## Proteins in the organelle fraction of CD40L-activated human naive B cells (rows 1–158 of 474)

Naive B cells from human blood were activated in culture with CD40 ligand, which mimics T-cell help. The cells were extracted with a series of detergents in turn. This fraction was released by Tween 20 after the digitonin step had removed the cytoplasm, and it holds the contents of internal organelles.

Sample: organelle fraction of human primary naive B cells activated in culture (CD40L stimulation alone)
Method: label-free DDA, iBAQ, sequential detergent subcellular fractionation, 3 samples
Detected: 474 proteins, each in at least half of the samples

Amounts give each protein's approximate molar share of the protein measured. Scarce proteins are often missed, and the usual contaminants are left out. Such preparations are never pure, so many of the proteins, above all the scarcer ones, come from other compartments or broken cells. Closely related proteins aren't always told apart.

| gene | share (%) | found in | known location |
| --- | --- | --- | --- |
| ACTG1 | 17 | 3/3 | cytoplasm and cytoskeleton |
| H4C1 | 12 | 3/3 | nucleus and chromosome |
| H2AC14/H2AC12/H2AJ/… | 11 | 3/3 | nucleus and chromosome |
| H3C15/H3-4/H3-3A/… | 8 | 2/3 | nucleus and chromosome |
| H2BC12L/H2BC12/H2BC14/… | 6.8 | 3/3 | nucleus and chromosome |
| H1-4/H1-1 | 4.1 | 3/3 | nucleus and chromosome |
| UBA52/RPS27A/UBB/… | 1.1 | 3/3 | cytoplasm and nucleus |
| TMEM109 | 1.1 | 3/3 | nucleus and endoplasmic reticulum |
| PPIB | 0.92 | 3/3 | virion and endoplasmic reticulum |
| ERP29 | 0.87 | 3/3 | endoplasmic reticulum and melanosome |
| ARPC4 | 0.87 | 3/3 | cytoplasm and cytoskeleton |
| PDIA3 | 0.78 | 3/3 | endoplasmic reticulum and melanosome |
| AK2 | 0.78 | 3/3 | mitochondrion |
| HLA-DOA | 0.71 | 3/3 | endosome membrane and lysosome |
| HLA-DRB1 | 0.71 | 3/3 | cell membrane and endoplasmic reticulum |
| H1-2 | 0.67 | 2/3 | nucleus and chromosome |
| MDH2 | 0.67 | 3/3 | mitochondrion |
| HSP90B1 | 0.65 | 3/3 | endoplasmic reticulum and sarcoplasmic reticulum lumen |
| HSPA5 | 0.55 | 3/3 | endoplasmic reticulum and melanosome |
| H1-5 | 0.54 | 3/3 | nucleus and chromosome |
| CYCS | 0.45 | 3/3 | mitochondrion |
| HNRNPA2B1 | 0.43 | 3/3 | nucleus and nucleoplasm |
| HNRNPD | 0.41 | 3/3 | nucleus and cytoplasm |
| CFL1 | 0.41 | 3/3 | nucleus and cytoplasm |
| LCP1 | 0.4 | 3/3 | cytoplasm and cytoskeleton |
| GNAI2 | 0.36 | 3/3 | cytoplasm and cytoskeleton |
| PDIA6 | 0.34 | 3/3 | endoplasmic reticulum and cell membrane |
| HSPA8 | 0.33 | 3/3 | cytoplasm and melanosome |
| RAB11B/RAB11A | 0.33 | 3/3 | recycling endosome membrane and cytoplasmic vesicle |
| HLA-DQB1 | 0.3 | 3/3 | cell membrane and endoplasmic reticulum |
| HNRNPC | 0.3 | 3/3 | nucleus |
| CAPZA1 | 0.3 | 3/3 | cytoplasm and cytoskeleton |
| RAB8B | 0.29 | 3/3 | cell membrane and cytoplasmic vesicle |
| TUFM | 0.27 | 3/3 | mitochondrion |
| GNB1 | 0.27 | 3/3 |  |
| IGKC | 0.25 | 3/3 | secreted and cell membrane |
| MS4A1 | 0.25 | 3/3 | cell membrane |
| SAR1A/SAR1B | 0.25 | 3/3 | endoplasmic reticulum and Golgi |
| HSPD1 | 0.24 | 3/3 | mitochondrion |
| RAB5C | 0.24 | 3/3 | cell membrane and early endosome membrane |
| YWHAZ | 0.24 | 3/3 | cytoplasm and melanosome |
| SRSF3 | 0.23 | 3/3 | nucleus and cytoplasm |
| PTPRCAP | 0.23 | 2/3 | membrane |
| SUB1 | 0.23 | 2/3 | nucleus |
| RPL18 | 0.22 | 3/3 | cytoplasm and cytosol |
| HNRNPA1/HNRNPA1L2 | 0.22 | 3/3 | nucleus and cytoplasm |
| NCL | 0.21 | 3/3 | nucleus and nucleolus |
| GANAB | 0.21 | 3/3 | endoplasmic reticulum and Golgi |
| RAP1B/RAP1A/RAP1BL | 0.21 | 3/3 | cell membrane and cytoplasm |
| ETFB | 0.2 | 3/3 | mitochondrion |
| HLA-DRA | 0.2 | 2/3 | cell membrane and endoplasmic reticulum |
| P4HB | 0.2 | 3/3 | endoplasmic reticulum and melanosome |
| CYB5R3 | 0.2 | 3/3 | endoplasmic reticulum and mitochondrion |
| RAB7A | 0.19 | 3/3 | cytoplasmic vesicle and phagosome membrane |
| SYNGR2 | 0.19 | 2/3 | cytoplasmic vesicle membrane and cytoplasmic vesicle |
| SET/SETSIP | 0.19 | 2/3 | cytoplasm and cytosol |
| H2AC6/H2AC25/H2AC4/… | 0.19 | 3/3 | nucleus and chromosome |
| HNRNPU | 0.19 | 3/3 | nucleus and chromosome |
| HNRNPK | 0.19 | 3/3 | cytoplasm and nucleus |
| CS | 0.18 | 2/3 | mitochondrion |
| DDX39B | 0.17 | 3/3 | nucleus and cytoplasm |
| GLUD1/GLUD2 | 0.17 | 3/3 | mitochondrion and endoplasmic reticulum |
| PDIA4 | 0.17 | 3/3 | endoplasmic reticulum and melanosome |
| ATP5F1A | 0.17 | 3/3 | mitochondrion and cell membrane |
| ATP5F1B | 0.17 | 3/3 | mitochondrion |
| HLA-B | 0.17 | 3/3 | cell membrane and endoplasmic reticulum |
| PRDX5 | 0.16 | 3/3 | mitochondrion and cytoplasm |
| ARPC3 | 0.16 | 3/3 | cytoplasm and cytoskeleton |
| SRSF1 | 0.16 | 3/3 | cytoplasm and nucleus |
| PRDX1 | 0.15 | 3/3 | cytoplasm and melanosome |
| IGHM | 0.15 | 3/3 | secreted and cell membrane |
| HLA-DOB | 0.15 | 3/3 | endosome membrane and lysosome |
| PRKCSH | 0.14 | 3/3 | endoplasmic reticulum |
| HSD17B10 | 0.14 | 3/3 | mitochondrion |
| SRSF7 | 0.14 | 3/3 | nucleus and cytoplasm |
| TMT1A | 0.14 | 3/3 | lipid droplet and endoplasmic reticulum |
| RPS18 | 0.13 | 3/3 | cytoplasm |
| H1-3 | 0.13 | 3/3 | nucleus and chromosome |
| HSPA9 | 0.13 | 3/3 | mitochondrion and nucleus |
| RAC2/RAC3 | 0.13 | 2/3 | cytoplasm |
| PPIA | 0.13 | 3/3 | cytoplasm and secreted |
| RPS6 | 0.13 | 3/3 | cytoplasm and nucleus |
| GOT2 | 0.13 | 3/3 | mitochondrion and cell membrane |
| TPD52 | 0.13 | 3/3 |  |
| ELAVL1 | 0.12 | 3/3 | cytoplasm and nucleus |
| RPL7 | 0.12 | 3/3 | cytoplasm |
| RPL23A | 0.12 | 2/3 | cytoplasm and nucleus |
| ECH1 | 0.12 | 3/3 | mitochondrion and peroxisome |
| RAB14 | 0.12 | 3/3 | recycling endosome and early endosome membrane |
| RPSA | 0.12 | 3/3 | cell membrane and cytoplasm |
| EEF1A1P5/EEF1A1/EEF1A2 | 0.12 | 3/3 | cytoplasm |
| RPS26/RPS26P11 | 0.12 | 2/3 | cytoplasm and cytosol |
| TALDO1 | 0.12 | 3/3 | nucleus and cytoplasm |
| HADHB | 0.12 | 3/3 | mitochondrion and endoplasmic reticulum |
| TPD52L2 | 0.12 | 3/3 |  |
| VDAC1 | 0.12 | 3/3 | mitochondrion and cell membrane |
| RPS16 | 0.12 | 3/3 | cytoplasm and nucleus |
| STX7 | 0.12 | 3/3 | early endosome membrane |
| RAB2A | 0.11 | 3/3 | endoplasmic reticulum and melanosome |
| RPS14 | 0.11 | 2/3 | cytoplasm and nucleus |
| SNRPD3 | 0.11 | 2/3 | cytoplasm and cytosol |
| IDH2 | 0.11 | 3/3 | mitochondrion |
| RPL13 | 0.11 | 3/3 | cytoplasm |
| ARL8B | 0.11 | 3/3 | late endosome membrane and lysosome |
| ARF3/ARF1/ARF5 | 0.11 | 3/3 | Golgi and cytoplasm |
| HSP90AB1 | 0.11 | 3/3 | cytoplasm and melanosome |
| ACTR2 | 0.11 | 3/3 | cytoplasm and cytoskeleton |
| CD74 | 0.11 | 2/3 | cell membrane and endoplasmic reticulum |
| GAPDH | 0.1 | 3/3 | cytoplasm and cytosol |
| APMAP | 0.1 | 3/3 | membrane |
| RPL24 | 0.1 | 3/3 | cytoplasm |
| RPL22 | 0.1 | 2/3 | cytoplasm |
| DEFA3/DEFA1 | 0.1 | 2/3 | secreted |
| ACO2 | 0.1 | 3/3 | mitochondrion |
| VIM | 0.098 | 3/3 | cytoplasm and cytoskeleton |
| ATP5F1D | 0.098 | 2/3 | mitochondrion |
| HNRNPA3 | 0.096 | 3/3 | nucleus |
| ARPC2 | 0.095 | 3/3 | cytoplasm and cytoskeleton |
| SHMT2 | 0.094 | 3/3 | mitochondrion and cytoplasm |
| IGKV3-20/IGKV3D-20 | 0.093 | 2/3 | secreted and cell membrane |
| HK1 | 0.093 | 3/3 | mitochondrion and cytoplasm |
| RPL11 | 0.092 | 3/3 | nucleus and nucleolus |
| ETFA | 0.092 | 3/3 | mitochondrion |
| CAT | 0.089 | 3/3 | peroxisome |
| CBX3 | 0.088 | 3/3 | nucleus |
| XRCC6 | 0.086 | 3/3 | nucleus and chromosome |
| HSD17B4 | 0.086 | 3/3 | peroxisome |
| RPS8 | 0.086 | 3/3 | cytoplasm and membrane |
| GSTK1 | 0.086 | 3/3 | peroxisome |
| RPS9 | 0.085 | 3/3 | cytoplasm and nucleus |
| ILF2 | 0.082 | 3/3 | nucleus and nucleolus |
| MYDGF | 0.082 | 3/3 | secreted and endoplasmic reticulum |
| RPL27A | 0.082 | 2/3 | cytoplasm |
| HADH | 0.08 | 3/3 | mitochondrion |
| RPS3 | 0.078 | 3/3 | cytoplasm and nucleus |
| DDX17 | 0.078 | 3/3 | nucleus and nucleolus |
| CD44 | 0.077 | 3/3 | cell membrane and cell projection |
| RPL14 | 0.077 | 2/3 | cytoplasm |
| ACADM | 0.076 | 3/3 | mitochondrion |
| NACA | 0.076 | 3/3 | cytoplasm and nucleus |
| SARNP | 0.074 | 2/3 | nucleus |
| PRDX3 | 0.074 | 2/3 | mitochondrion and cytoplasm |
| TMX1 | 0.073 | 3/3 | endoplasmic reticulum and mitochondrion |
| RPL8 | 0.072 | 2/3 | cytoplasm |
| ATP5PO | 0.072 | 3/3 | mitochondrion |
| HNRNPDL | 0.07 | 3/3 | nucleus and cytoplasm |
| HNRNPH1 | 0.07 | 2/3 | nucleus and nucleoplasm |
| ECHS1 | 0.07 | 3/3 | mitochondrion |
| CD79B | 0.07 | 3/3 | cell membrane |
| PHB1 | 0.069 | 3/3 | mitochondrion and nucleus |
| RPL19 | 0.069 | 2/3 | cytoplasm |
| ACOT13 | 0.069 | 3/3 | cytoplasm and cytosol |
| SYPL1 | 0.068 | 3/3 | cytoplasmic vesicle membrane and melanosome |
| IDH3A | 0.067 | 3/3 | mitochondrion |
| ACAA2 | 0.065 | 3/3 | mitochondrion |
| TXNDC5 | 0.065 | 2/3 | endoplasmic reticulum |
| SUCLG2 | 0.063 | 3/3 | mitochondrion |
| HLA-A | 0.063 | 3/3 | cell membrane and endoplasmic reticulum |

Endoplasmic reticulum folding enzymes and chaperones are prominent: cyclophilin B, ERP29, PDIA3, PDIA6, endoplasmin, BiP and glucosidase II. So are MHC class II chains (including HLA-DO) and Rab GTPases of the secretory and endocytic routes. The B-cell marker CD20 and immunoglobulin kappa are also present, while histones again rank near the top.